ddost (Dolichyl-diphosphooligosaccharide--protein glycosyltransferase 48 kDa subunit), Xenopus laevis

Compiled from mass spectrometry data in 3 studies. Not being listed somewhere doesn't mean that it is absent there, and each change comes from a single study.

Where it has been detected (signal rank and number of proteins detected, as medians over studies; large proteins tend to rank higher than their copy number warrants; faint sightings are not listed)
  animal cap blastomeres | #510 of 740 (1 study)
  oocytes | #3600 of 5100 (1 study)

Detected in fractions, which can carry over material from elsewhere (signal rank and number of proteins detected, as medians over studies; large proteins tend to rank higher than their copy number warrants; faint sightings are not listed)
  egg extract, sucrose gradient fraction | #81 of 2000 (1 study)